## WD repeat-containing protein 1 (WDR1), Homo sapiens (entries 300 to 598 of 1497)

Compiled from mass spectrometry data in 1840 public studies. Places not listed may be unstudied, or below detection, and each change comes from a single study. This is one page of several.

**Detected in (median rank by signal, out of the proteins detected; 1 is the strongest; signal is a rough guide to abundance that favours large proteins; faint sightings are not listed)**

- white blood cells: #130 of 2100 (2 studies, 80 to 170)
- EA.hy926 cells: #250 of 7900 (2 studies, 180 to 320)
- NCH82 cells: #140 of 2600 (1 study)
- premotor cortex: #170 of 3700 (1 study)
- 3D intestinal model (Homo sapiens with Entamoeba histolytica): #98 of 1200 (1 study)
- anterior lens capsule: #210 of 5500 (1 study)
- colon submucosa/wall: #150 of 3000 (1 study)
- brainstem: #180 of 4000 (1 study)
- OCI-AML5 cells: #220 of 5900 (1 study)
- transplanted colon organoids: #190 of 4700 (1 study)
- ML-2 cells: #220 of 5800 (1 study)
- pancreatic neuroendocrine neoplasm: #240 of 7000 (1 study)
- uterine fluid: #140 of 2400 (1 study)
- myotubes: #140 of 2500 (3 studies, 88 to 390)
- A549-hACE2 cells: #230 of 6700 (1 study)
- endometrial stromal cells: #100 of 1300 (1 study)
- HPDE cells: #140 of 2500 (1 study)
- WM-266-4 cells: #140 of 2500 (1 study)
- tear fluid and conjunctival cells: #94 of 1100 (1 study)
- menstrual blood-derived mesenchymal stem cells: #100 of 1300 (1 study)
- ascending colon: #140 of 2300 (1 study)
- valve interstitial cells: #250 of 7600 (1 study)
- ovarian carcinoma: #190 of 4400 (1 study)
- HEL92.1.7 cells: #220 of 5800 (1 study)
- SeAx cells: #170 of 3500 (1 study)
- T cells: #180 of 3700 (7 studies, 56 to 230)
- oocytes: #130 of 1900 (1 study)
- CD34+ bone marrow cells: #180 of 4100 (1 study)
- ES-2 cells: #200 of 4800 (1 study)
- trophectoderm-like cells: #270 of 8600 (1 study)
- hESC-derived organoids: #240 of 7200 (1 study)
- seminal vesicle: #120 of 1800 (1 study)
- leukocytes: #86 of 880 (1 study)
- SW48 cells: #170 of 3400 (1 study)
- dermal microvascular endothelial cells: #240 of 6700 (2 studies, 200 to 270)
- BxPC-3 cells: #170 of 3300 (3 studies, 170 to 180)
- HPAF-II cells: #150 of 2700 (3 studies, 120 to 230)
- NALM-6 cells: #260 of 8100 (1 study)
- gastric tumor tissue: #110 of 1500 (1 study)
- iPSC-derived cardiac cells: #240 of 6800 (1 study)
- H4 cells: #210 of 5100 (1 study)
- BT12 cells: #140 of 2400 (1 study)
- colon organoids: #170 of 3300 (3 studies, 100 to 200)
- OCI-AML2 cells: #210 of 5200 (2 studies, 210 to 220)
- NB1 cells: #270 of 8300 (2 studies, 270 to 280)
- blastocyst: #230 of 5800 (1 study)
- kidney cortex: #170 of 3100 (3 studies, 160 to 200)
- HCC38 cells: #93 of 960 (1 study)
- cerebral organoids: #230 of 5700 (8 studies, middle half 140 to 470)
- MRC-5 cells: #150 of 2400 (2 studies, 140 to 160)
- A549 cells (Homo sapiens with Severe acute respiratory syndrome coronavirus 2): #190 of 4100 (4 studies, 150 to 500)
- pancreatic ductal adenocarcinoma xenograft (Homo sapiens with Mus musculus): #160 of 2800 (1 study)
- Huh7 cells: #240 of 6500 (14 studies, middle half 210 to 380)
- HepAD38 cells: #200 of 4400 (1 study)
- MV4-11 cells: #240 of 6300 (6 studies, 200 to 290)
- KBM-7 cells: #260 of 7500 (1 study)
- PEER cells: #180 of 3400 (1 study)
- iPSC-derived endothelial cells: #250 of 6700 (1 study)
- SK-N-SH cells (Homo sapiens with West Nile virus): #170 of 3200 (1 study)
- pancreatic cancer cell lines: #180 of 3500 (1 study)
- OMM2.5 cells: #180 of 3400 (1 study)
- RPE1 cells: #170 of 3000 (6 studies, 93 to 310)
- paraganglioma: #180 of 3500 (1 study)
- medulloblastoma tumor: #280 of 8300 (1 study)
- UT-7 cells: #240 of 5900 (1 study)
- kidney tubules: #220 of 5000 (1 study)
- HSMM-C3 cells: #200 of 4100 (1 study)
- lymphoblastoid cells: #190 of 3600 (2 studies, 150 to 220)
- KG-1a cells: #240 of 6000 (1 study)
- SD-1 cells: #240 of 5700 (1 study)
- monocyte-derived macrophages: #180 of 3400 (11 studies, middle half 89 to 220)
- naive B cells: #180 of 3300 (2 studies, 140 to 220)
- Mono-Mac-6 cells: #240 of 6000 (1 study)
- spleen: #180 of 3200 (1 study)
- peripheral blood AML blasts: #230 of 5500 (1 study)
- SK-N-SH cells (Homo sapiens with Japanese encephalitis virus): #180 of 3200 (1 study)
- MM.1S cells: #240 of 5600 (8 studies, middle half 220 to 270)
- LM2 cells: #270 of 7400 (1 study)
- SW480 and SW620 cells: #190 of 3700 (1 study)
- SCC13 cells: #210 of 4400 (1 study)
- SIG-M5 cells: #240 of 5800 (1 study)
- glioblastoma: #190 of 3400 (8 studies, middle half 150 to 200)
- vertebra bone marrow: #230 of 5400 (1 study)
- SK-MEL-28 cells: #260 of 7000 (2 studies, 76 to 450)
- ileum: #190 of 3500 (1 study)
- enteroids: #250 of 6300 (1 study)
- BT40 cells: #220 of 4600 (1 study)
- induced pluripotent stem cells: #270 of 7000 (20 studies, middle half 210 to 450)
- metastatic pancreatic ductal adenocarcinoma tumor: #270 of 7000 (1 study)
- Burkitt lymphoma tumor: #220 of 4900 (1 study)
- SNU-475 cells: #100 of 1000 (1 study)
- vertebra: #240 of 5700 (1 study)
- embryo: #110 of 1200 (1 study)
- VL-17A cells: #250 of 6100 (1 study)
- pelvis: #240 of 5400 (1 study)
- U-937 cells: #230 of 4900 (7 studies, 110 to 540)
- intestinal organoid monolayers (Homo sapiens with microbial community): #260 of 6300 (1 study)
- DLD-1 cells: #200 of 3800 (9 studies, middle half 140 to 280)
- intervertebral disc: #120 of 1400 (1 study)
- Caco-2 cells: #220 of 4500 (7 studies, 100 to 570)
- naive pluripotent stem cells: #220 of 4300 (1 study)
- right atrium: #240 of 5200 (2 studies, 220 to 250)
- SiHa cells (Homo sapiens with Human papillomavirus type 16): #210 of 3900 (1 study)
- Calu-3 cells (Homo sapiens with Severe acute respiratory syndrome coronavirus 2): #280 of 7400 (4 studies, 180 to 470)
- OCI-AML3 cells: #220 of 4300 (3 studies, 200 to 510)
- kidney tubulointerstitium: #270 of 6800 (1 study)
- neural stem cells: #300 of 8400 (2 studies, 290 to 320)
- BT-20 cells: #260 of 6000 (2 studies, 190 to 330)
- tear fluid: #150 of 2100 (8 studies, middle half 120 to 190)
- renal proximal tubular epithelial cells: #290 of 7500 (1 study)
- PC-3 and PC-3M cells: #170 of 2600 (1 study)
- ME-1 cells: #250 of 5800 (1 study)
- renal proximal tubular epithelial cells (Homo sapiens with BK polyomavirus): #290 of 7500 (1 study)
- IGROV1 cells: #240 of 5200 (1 study)
- CHP-212 cells: #150 of 1900 (1 study)
- bronchial epithelial cells: #210 of 3700 (3 studies, 74 to 220)
- prostate cancer organoids: #290 of 7100 (1 study)
- endothelial colony forming cells: #310 of 8300 (1 study)
- medulloblastoma: #300 of 7700 (2 studies, 270 to 340)
- thyroid gland: #220 of 4000 (3 studies, 120 to 320)
- myospheres: #170 of 2500 (1 study)
- KM12SM cells: #280 of 6700 (1 study)
- urothelial cells: #300 of 7500 (1 study)
- iPSC-derived cardiomyocyte differentiation culture: #230 of 4400 (1 study)
- iPSC-derived neural cells: #320 of 8300 (1 study)
- HK-2 cells: #240 of 4600 (2 studies, 160 to 320)
- PC-3 cells: #270 of 5800 (10 studies, middle half 210 to 350)
- pluripotent stem cells: #260 of 5600 (1 study)
- TEX cells: #290 of 6800 (1 study)
- HMy2.C1R cells: #310 of 7700 (1 study)
- SK-N-SH cells: #200 of 3300 (1 study)
- SUIT-2 cells: #170 of 2300 (2 studies, 160 to 180)
- JeKo-1 cells: #270 of 5500 (1 study)
- A673 cells: #280 of 5900 (2 studies, 240 to 310)
- mammary epithelial and breast cancer cell lines: #240 of 4300 (1 study)
- A549 cells (Homo sapiens with Influenza B virus): #260 of 5300 (1 study)
- MEG-01 cells: #310 of 7300 (2 studies, 300 to 310)
- BT-549 cells: #280 of 5900 (4 studies, 240 to 350)
- aortic valve: #220 of 3800 (1 study)
- type 2 skeletal muscle fibers: #160 of 1900 (1 study)
- iPS cells: #210 of 3400 (5 studies, 140 to 280)
- A549 cells: #280 of 6100 (32 studies, middle half 210 to 440)
- KM12L4a cells: #270 of 5600 (1 study)
- SK-MEL-147 cells: #320 of 8000 (1 study)
- urothelial cells (Homo sapiens with BK polyomavirus): #320 of 7500 (1 study)
- exocrine pancreas parenchyma: #180 of 2500 (1 study)
- Caki-2 cells: #170 of 2100 (2 studies, 160 to 170)
- articular cartilage: #230 of 3800 (2 studies, 200 to 260)
- LN-229 cells: #160 of 2000 (2 studies, 160 to 170)
- SF188 cells: #190 of 2800 (1 study)
- JHOC-5 cells: #300 of 6900 (2 studies, 180 to 430)
- T24 cells: #200 of 3000 (3 studies, 190 to 1600)
- iPSC-derived neuronal cells: #320 of 7600 (1 study)
- pleura: #280 of 5500 (1 study)
- A2780 cells: #290 of 6100 (4 studies, 190 to 460)
- visceral adipose tissue: #180 of 2300 (3 studies, 130 to 340)
- cultured cancer cells: #340 of 8300 (1 study)
- Patu-T cells: #200 of 2800 (1 study)
- cancer cell lines: #310 of 6900 (2 studies, 200 to 420)
- cerebral thrombus: #86 of 530 (1 study)
- Calu-3 cells: #320 of 7400 (2 studies, 280 to 370)
- BT-474 cells: #290 of 5800 (4 studies, 240 to 700)
- colorectal adenoma: #270 of 5200 (2 studies, 190 to 350)
- AsPC-1 cells: #240 of 4000 (3 studies, 170 to 240)
- carotid atherosclerotic plaque: #210 of 3000 (2 studies, 100 to 310)
- MM6 cells: #290 of 5900 (1 study)
- Ewing sarcoma xenograft tumors (Homo sapiens with Mus musculus): #280 of 5600 (1 study)
- differentiated neural progenitor cells: #290 of 5900 (1 study)
- temporal artery: #250 of 4200 (1 study)
- cortical organoids: #270 of 4800 (5 studies, 150 to 540)
- RD cells: #340 of 7700 (2 studies, 210 to 460)
- Ishikawa cells: #280 of 5400 (2 studies, 90 to 470)
- B cells: #210 of 2900 (3 studies, 190 to 270)
- HEL cells: #280 of 5500 (1 study)
- glioma stem cells: #320 of 7000 (3 studies, 240 to 340)
- Hs 578T cells: #290 of 5600 (2 studies, 240 to 340)
- COR-L24 cells: #360 of 8500 (1 study)
- TT cells: #350 of 8100 (1 study)
- EGI-1 cells: #290 of 5800 (1 study)
- 2102Ep cells: #220 of 3200 (1 study)
- articular chondrocytes: #240 of 4000 (2 studies, 110 to 380)
- Huh7 cells (Homo sapiens with Poliovirus): #160 of 1800 (1 study)
- ocular surface: #160 of 1600 (1 study)
- RS4;11 cells: #300 of 5800 (1 study)
- OE19 cells: #220 of 3200 (1 study)
- patient-derived glioblastoma cells: #250 of 4100 (1 study)
- Huh7 cells (Homo sapiens with Zika virus): #170 of 1800 (1 study)
- rectal cancer: #250 of 4000 (1 study)
- retina: #250 of 4100 (2 studies, 230 to 280)
- RKO cells: #280 of 5200 (9 studies, middle half 220 to 470)
- lymph node: #180 of 2000 (1 study)
- HCT116 cells: #280 of 5100 (34 studies, middle half 220 to 350)
- A375 cells: #300 of 5800 (15 studies, middle half 220 to 410)
- hippocampus: #250 of 4100 (4 studies, 77 to 330)
- proximal colon: #160 of 1600 (1 study)
- PANC-1 and stellate cell co-culture: #190 of 2200 (1 study)
- UM-UC-3 cells: #260 of 4100 (2 studies, 230 to 280)
- distal colon: #160 of 1600 (1 study)
- patient-derived tumoroids: #320 of 6600 (1 study)
- maternal-fetal contact region: #140 of 1200 (1 study)
- honeycomb cyst airway: #240 of 3500 (1 study)
- K029A cells: #330 of 6600 (1 study)
- HFF-1 cells (Homo sapiens with Human betaherpesvirus 5): #290 of 5100 (1 study)
- Panc-1 cells: #300 of 5600 (8 studies, middle half 240 to 350)
- acute myeloid leukemia cells: #260 of 4300 (1 study)
- middle temporal gyrus: #230 of 3200 (1 study)
- DKFZ-BT40 cells: #310 of 5600 (1 study)
- SKOV3-IP1 cells: #320 of 6300 (1 study)
- dermal interstitial fluid: #150 of 1300 (1 study)
- embryoid bodies: #350 of 7200 (1 study)
- OVCAR-3 cells: #350 of 7300 (3 studies, 330 to 800)
- BJ fibroblasts: #200 of 2500 (1 study)
- cortical neurons: #190 of 2200 (1 study)
- cervix: #89 of 460 (1 study)
- mobilized peripheral blood CD34+ cells: #380 of 8300 (1 study)
- leukemic stem/progenitor cells: #370 of 7800 (1 study)
- skin organoid epidermis: #350 of 7100 (1 study)
- cardiac microtissue: #240 of 3300 (1 study)
- oral squamous cell carcinoma: #280 of 4600 (1 study)
- epithelium overlying fibroblastic foci: #210 of 2500 (1 study)
- lens: #120 of 880 (2 studies, 95 to 150)
- adipose-derived stem cells: #230 of 3100 (1 study)
- nasal mucosa: #210 of 2400 (2 studies, 160 to 250)
- SK-MEL-2 cells: #340 of 6600 (1 study)
- B-ALL cells: #180 of 1800 (1 study)
- iPSC-derived podocytes: #250 of 3400 (1 study)
- glomerulus: #170 of 1600 (6 studies, 140 to 400)
- intrahepatic cholangiocarcinoma cell lines: #220 of 2700 (1 study)
- MO3.13 cells: #180 of 1800 (4 studies, 36 to 530)
- gingiva: #160 of 1400 (1 study)
- breast tumor: #240 of 3200 (9 studies, middle half 190 to 350)
- MD55A3 cells: #380 of 7700 (1 study)
- meninges: #230 of 2800 (2 studies, 180 to 270)
- HAP1 cells: #360 of 7000 (12 studies, middle half 340 to 490)
- circulating osteoprogenitor cells: #230 of 2900 (1 study)
- SW480 cells: #350 of 6500 (9 studies, middle half 290 to 370)
- terminal ileum: #170 of 1500 (1 study)
- cytotrophoblast progenitor cells: #230 of 2900 (1 study)
- BLM cells: #380 of 7700 (1 study)
- lymph node perfusate: #170 of 1500 (1 study)
- alveolar type 2 epithelial cells: #220 of 2600 (1 study)
- HCA2 fibroblasts: #190 of 2000 (1 study)
- cardiac organoids: #320 of 5200 (2 studies, 290 to 340)
- pancreatic tumor epithelium: #250 of 3200 (1 study)
- A549 cells (Homo sapiens with Human adenovirus C serotype 5): #330 of 5600 (1 study)
- head and neck squamous cell carcinoma tumor: #420 of 9200 (1 study)
- C3A cells: #260 of 3400 (1 study)
- brown adipocytes: #250 of 3100 (1 study)
- pancreatic tumor stroma: #200 of 1900 (1 study)
- A549 cells (Homo sapiens with Influenza A virus): #370 of 7100 (4 studies, 200 to 810)
- HFE145 cells: #220 of 2400 (1 study)
- dental pulp: #130 of 870 (1 study)
- lung: #250 of 3200 (10 studies, middle half 160 to 360)
- LNCaP AI cells: #370 of 6700 (1 study)
- melanoma: #380 of 7300 (3 studies, 110 to 430)
- JSQ-3 cells: #260 of 3300 (1 study)
- anus: #230 of 2600 (1 study)
- HepG2 cells: #340 of 5800 (21 studies, middle half 270 to 450)
- SU-DIPGXIII cells: #230 of 2600 (1 study)
- prostate tumor xenograft: #180 of 1500 (1 study)
- oral squamous cell carcinoma tissue: #190 of 1700 (1 study)
- MOLM-13 cells: #320 of 4800 (4 studies, 180 to 640)
- tonsil: #270 of 3600 (2 studies, 270 to 280)
- OV81.2 cells: #390 of 7200 (1 study)
- high-grade glioma: #270 of 3500 (2 studies, 200 to 340)
- CHME3 cells: #280 of 3800 (1 study)
- SW620 cells: #330 of 5000 (6 studies, 180 to 700)
- CaOV3 cells: #330 of 5000 (1 study)
- glomeruli: #180 of 1600 (3 studies, 170 to 380)
- iPSC-derived neurons: #380 of 6800 (6 studies, 140 to 590)
- MIA PaCa-2 cells: #330 of 5100 (13 studies, middle half 230 to 470)
- HGEK-16 gingival keratinocytes (Homo sapiens with Aggregatibacter aphrophilus with Aggregatibacter actinomycetemcomitans): #270 of 3300 (1 study)
- Merkel cell carcinoma xenograft tumor (Homo sapiens with Mus musculus): #490 of 11000 (1 study)
- air-liquid interface bronchial epithelial cultures (Homo sapiens with Rhinovirus C): #210 of 1900 (1 study)
- GSC456 glioblastoma stem cells: #400 of 7000 (1 study)
- perirhinal cortex: #340 of 4900 (1 study)
- hepatocyte-like cells: #270 of 3300 (1 study)
- OVSAHO cells: #340 of 5000 (1 study)
- adipocytes: #290 of 3700 (2 studies, 210 to 380)
- tumor-associated macrophages: #330 of 4700 (2 studies, 84 to 570)
- mural thrombus: #200 of 1700 (1 study)
- Huh7 cells (Homo sapiens with MERS coronavirus): #400 of 6900 (1 study)
- HGEK-16 gingival keratinocytes (Homo sapiens with Aggregatibacter aphrophilus): #280 of 3300 (1 study)
- appendix: #220 of 2000 (1 study)
- C1R cells: #230 of 2200 (1 study)
- LNCaP cells: #340 of 5000 (8 studies, middle half 270 to 420)
- neural stem cell spheroids: #250 of 2600 (1 study)
- embryonic stem cells: #410 of 7100 (6 studies, 240 to 540)
- 293T cells (Homo sapiens with Severe acute respiratory syndrome coronavirus 2): #430 of 7600 (1 study)
- Hs 766T cells: #240 of 2400 (2 studies, 230 to 250)
- differentiated neurons: #280 of 3200 (1 study)
- LP-1 cells: #440 of 8100 (1 study)
- U2OS cells: #340 of 4800 (20 studies, middle half 270 to 410)
- 92-1 cells: #270 of 2900 (1 study)
- HGEK-16 gingival keratinocytes (Homo sapiens with Aggregatibacter actinomycetemcomitans): #280 of 3300 (1 study)
- mitral valve: #270 of 3000 (1 study)
- endometrium: #310 of 4000 (1 study)
- interventricular septum: #370 of 5400 (1 study)
- macrophages: #300 of 3600 (2 studies, 140 to 470)